Glycine max LOC100810291, Proteasome subunit beta

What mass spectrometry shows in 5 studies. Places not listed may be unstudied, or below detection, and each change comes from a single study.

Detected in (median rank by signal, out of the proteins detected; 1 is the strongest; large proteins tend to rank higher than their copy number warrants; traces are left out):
  leaf  no. 420 of 1400 (2 studies, 310 to 520)
  tofu  no. 440 of 1300 (1 study)
  leaf (Glycine max with Tetranychus urticae)  no. 370 of 840 (1 study)
  miso (microbial community with Glycine max)  no. 460 of 1200 (1 study)
  radicle  no. 1800 of 3100 (1 study)
  root  no. 3700 of 5500 (1 study)